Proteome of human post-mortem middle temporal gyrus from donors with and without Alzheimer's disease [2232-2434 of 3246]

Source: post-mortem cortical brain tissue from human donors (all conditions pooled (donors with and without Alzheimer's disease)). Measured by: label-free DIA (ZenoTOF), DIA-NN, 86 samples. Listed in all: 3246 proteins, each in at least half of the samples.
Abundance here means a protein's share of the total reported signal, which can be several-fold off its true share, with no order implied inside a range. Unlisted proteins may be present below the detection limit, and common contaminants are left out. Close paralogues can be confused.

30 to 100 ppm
gene	name
AARSD1	Alanyl-tRNA editing protein Aarsd1
ABCE1	ATP-binding cassette sub-family E member 1
ABHD14B	Putative protein-lysine deacylase ABHD14B
ACIN1	Apoptotic chromatin condensation inducer in the nucleus
ACSL4	Long-chain-fatty-acid--CoA ligase 4
AIFM3	Apoptosis-inducing factor 3
AIMP2	Aminoacyl tRNA synthase complex-interacting multifunctional protein 2
ANKRD29	Ankyrin repeat domain-containing protein 29
ARF6	ADP-ribosylation factor 6
ARHGEF11	Rho guanine nucleotide exchange factor 11
ARHGEF12	Rho guanine nucleotide exchange factor 12
ATAD1	Outer mitochondrial transmembrane helix translocase
ATOX1	Copper transport protein ATOX1
B2M	Beta-2-microglobulin
BTBD8	BTB/POZ domain-containing protein 8
BZW1	eIF5-mimic protein 2
C1orf198	Uncharacterized protein C1orf198
CA4	Carbonic anhydrase 4
CARHSP1	Calcium-regulated heat-stable protein 1
CARMIL2	Capping protein, Arp2/3 and myosin-I linker protein 2
CCDC124	Coiled-coil domain-containing protein 124
CCK	Cholecystokinin
CCS	Copper chaperone for superoxide dismutase
CD9	CD9 antigen
CDK14	Cyclin-dependent kinase 14
CLINT1	Clathrin interactor 1
CNKSR2	Connector enhancer of kinase suppressor of ras 2
COPZ1	Coatomer subunit zeta-1
CPSF6	Cleavage and polyadenylation specificity factor subunit 6
CRBN	Protein cereblon
CRTAC1	Cartilage acidic protein 1
CSK	Tyrosine-protein kinase CSK
DAG1	Dystroglycan 1
DDHD2	Triacylglycerol hydrolase DDHD2
DENR	Density-regulated protein
DYNLT1	Dynein light chain Tctex-type 1
DYRK1A	Dual specificity tyrosine-phosphorylation-regulated kinase 1A
EDC4	Enhancer of mRNA-decapping protein 4
EIF2S2	Eukaryotic translation initiation factor 2 subunit 2
EIF3E	Eukaryotic translation initiation factor 3 subunit E
EIF3J	Eukaryotic translation initiation factor 3 subunit J
ENAH	Protein enabled homolog
EPM2AIP1	EPM2A-interacting protein 1
ERH	Enhancer of rudimentary homolog
ERO1A	ERO1-like protein alpha
EXOC5	Exocyst complex component 5
EXOC8	Exocyst complex component 8
FAM98A	Protein FAM98A
FBXL18	F-box/LRR-repeat protein 18
FBXO41	F-box only protein 41
FDX2	Ferredoxin-2, mitochondrial
FGFR1OP2	FGFR1 oncogene partner 2
FLII	Protein flightless-1 homolog
FLNC	Filamin-C
FMOD	Fibromodulin
FNTA	Protein farnesyltransferase/geranylgeranyltransferase type-1 subunit alpha
GAK	Cyclin-G-associated kinase
GCA	Grancalcin
GFUS	GDP-L-fucose synthase
GMPPB	Mannose-1-phosphate guanylyltransferase catalytic subunit beta
GMPR2	GMP reductase 2
GNG13	Guanine nucleotide-binding protein G(I)/G(S)/G(O) subunit gamma-13
GTF2I	General transcription factor II-I
HDGF	Hepatoma-derived growth factor
HDGFL3	Hepatoma-derived growth factor-related protein 3
HPCA	Neuron-specific calcium-binding protein hippocalcin
HSP90AA4P	Putative heat shock protein HSP 90-alpha A4
HSPA13	Heat shock 70 kDa protein 13
HTT	Huntingtin
HYCC2	Hyccin 2
ISCA1	Iron-sulfur cluster assembly 1 homolog, mitochondrial
ITGAV	Integrin alpha-V
KIAA1549L	UPF0606 protein KIAA1549L
KIFAP3	Kinesin-associated protein 3
LAMC1	Laminin subunit gamma-1
LAMTOR2	Ragulator complex protein LAMTOR2
LGALSL	Galectin-related protein
LHPP	Phospholysine phosphohistidine inorganic pyrophosphate phosphatase
LNPK	Endoplasmic reticulum junction formation protein lunapark
LSM8	U6 snRNA-associated Sm-like protein LSm8
LZIC	Protein LZIC
MAP2K2	Dual specificity mitogen-activated protein kinase kinase 2
MAP7D1	MAP7 domain-containing protein 1
MARK1	Serine/threonine-protein kinase MARK1
MBNL1	Muscleblind-like protein 1
MFN2	Mitofusin-2
MOB1B	MOB kinase activator 1B
MRPL22	Large ribosomal subunit protein uL22m
MRPS26	Small ribosomal subunit protein mS26
MRPS28	Small ribosomal subunit protein bS1m
MRTFB	Myocardin-related transcription factor B
MSI2	RNA-binding protein Musashi homolog 2
MYDGF	Myeloid-derived growth factor
MYH11	Myosin-11
MYL9	Myosin regulatory light polypeptide 9
MYO1C	Unconventional myosin-Ic
MYO1D	Unconventional myosin-Id
NBEA	Neurobeachin
NEO1	Neogenin
NID2	Nidogen-2
NPTXR	Neuronal pentraxin receptor
NUDCD2	NudC domain-containing protein 2
OLFM3	Noelin-3
OPA3	Optic atrophy 3 protein
PELO	Protein pelota homolog
PLCL2	Inactive phospholipase C-like protein 2
PNPLA8	Calcium-independent phospholipase A2-gamma
PNPT1	Polyribonucleotide nucleotidyltransferase 1, mitochondrial
POLR2E	DNA-directed RNA polymerases I, II, and III subunit RPABC1
POTEJ	POTE ankyrin domain family member J
PPA2	Inorganic pyrophosphatase 2, mitochondrial
PPM1E	Protein phosphatase 1E
PPP1CC	Serine/threonine-protein phosphatase PP1-gamma catalytic subunit
PPP1R9A	Neurabin-1
PRKAA1	5'-AMP-activated protein kinase catalytic subunit alpha-1
PRKAA2	5'-AMP-activated protein kinase catalytic subunit alpha-2
PRKAR1B	cAMP-dependent protein kinase type I-beta regulatory subunit
QNG1	Queuosine 5'-phosphate N-glycosylase/hydrolase
QPRT	Nicotinate-nucleotide pyrophosphorylase [carboxylating]
RAB12	Ras-related protein Rab-12
RBM4	RNA-binding protein 4
RDH14	Retinol dehydrogenase 14
RETREG2	Reticulophagy regulator 2
RLBP1	Retinaldehyde-binding protein 1
RNPS1	RNA-binding protein with serine-rich domain 1
RPA1	Replication protein A 70 kDa DNA-binding subunit
RRAGA	Ras-related GTP-binding protein A
RYR2	Ryanodine receptor 2
SDF2	Stromal cell-derived factor 2
SEC24B	Protein transport protein Sec24B
SERPINB6	Serpin B6
SF3B1	Splicing factor 3B subunit 1
SF3B2	Splicing factor 3B subunit 2
SFXN5	Sideroflexin-5
SHISA7	Protein shisa-7
SKIC3	Superkiller complex protein 3
SLC6A1	Sodium- and chloride-dependent GABA transporter 1
SNX15	Sorting nexin-15
SORT1	Sortilin
SPATA20	Spermatogenesis-associated protein 20
SPR	Sepiapterin reductase
SQSTM1	Sequestosome-1
SRRT	Serrate RNA effector molecule homolog
STAMBP	STAM-binding protein
STK24	Serine/threonine-protein kinase 24
STMN2	Stathmin-2
SYAP1	Synapse-associated protein 1
SYNM	Synemin
TARS3	Threonine--tRNA ligase 2, cytoplasmic
TAX1BP3	Tax1-binding protein 3
TBC1D9B	TBC1 domain family member 9B
TBCD	Tubulin-specific chaperone D
TCERG1	Transcription elongation regulator 1
THRAP3	Thyroid hormone receptor-associated protein 3
THYN1	Thymocyte nuclear protein 1
TIAL1	Nucleolysin TIAR
TINAGL1	Tubulointerstitial nephritis antigen-like
TMPO	Lamina-associated polypeptide 2, isoforms beta/gamma
TMT1A	Thiol S-methyltransferase TMT1A
TNS1	Tensin-1
TOMM20	Mitochondrial import receptor subunit TOM20 homolog
TRA2A	Transformer-2 protein homolog alpha
TRAPPC1	Trafficking protein particle complex subunit 1
TSC2	Tuberin
TST	Thiosulfate sulfurtransferase
TTLL12	Tubulin--tyrosine ligase-like protein 12
TTR	Transthyretin
TUBG1	Tubulin gamma-1 chain
UBA2	SUMO-activating enzyme subunit 2
UBAC1	Ubiquitin-associated domain-containing protein 1
UBXN1	UBX domain-containing protein 1
UFD1	Ubiquitin recognition factor in ER-associated degradation protein 1
UNC13A	Protein unc-13 homolog A
USP46	Ubiquitin carboxyl-terminal hydrolase 46
VPS33B	Vacuolar protein sorting-associated protein 33B
VPS52	Vacuolar protein sorting-associated protein 52 homolog
VPS53	Vacuolar protein sorting-associated protein 53 homolog
WDR17	WD repeat-containing protein 17
WNK1	Serine/threonine-protein kinase WNK1
ZC3H15	Zinc finger CCCH domain-containing protein 15

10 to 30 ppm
gene_name	protein
ACYP1	Acylphosphatase-1
AGFG2	Arf-GAP domain and FG repeat-containing protein 2
BLOC1S2	Biogenesis of lysosome-related organelles complex 1 subunit 2
CPSF7	Cleavage and polyadenylation specificity factor subunit 7
CRABP1	Cellular retinoic acid-binding protein 1
FAM81A	Protein FAM81A
FBXL16	F-box/LRR-repeat protein 16
FNBP1	Formin-binding protein 1
NUBPL	Iron-sulfur cluster transfer protein NUBPL
NUDT5	ADP-sugar pyrophosphatase
PCDH9	Protocadherin-9
PHAF1	Phagosome assembly factor 1
PIK3R1	Phosphatidylinositol 3-kinase regulatory subunit alpha
PPOX	Protoporphyrinogen oxidase
RAB3GAP2	Rab3 GTPase-activating protein non-catalytic subunit
RAC3	Ras-related C3 botulinum toxin substrate 3
RAPGEF4	Rap guanine nucleotide exchange factor 4
SDSL	Serine dehydratase-like
SEC13	Protein SEC13 homolog
SNX17	Sorting nexin-17
TECR	Very-long-chain enoyl-CoA reductase
TRAPPC5	Trafficking protein particle complex subunit 5
VPS33A	Vacuolar protein sorting-associated protein 33A